Tyrosine O-sulfate

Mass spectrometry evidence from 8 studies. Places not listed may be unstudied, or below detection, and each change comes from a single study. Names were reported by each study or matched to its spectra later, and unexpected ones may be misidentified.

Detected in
* blood plasma (Homo sapiens); 4 studies
* skeletal muscle (Bos taurus); 1 study
* blood serum (Mus musculus); 1 study
* proximal small intestine contents (Mus musculus); 1 study
* mid small intestine contents (Mus musculus); 1 study
* distal small intestine contents (Mus musculus); 1 study
* cecal contents (Mus musculus); 1 study
* colon contents (Mus musculus); 1 study
* blood plasma (Rattus norvegicus); 1 study

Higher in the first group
* amoxicillin vs vehicle [luminal contents of the cecum of C57BL/6 mice]: 6.6-fold (n=6)
* amoxicillin vs vehicle [luminal contents of the colon of C57BL/6 mice]: 6.2-fold (n=5)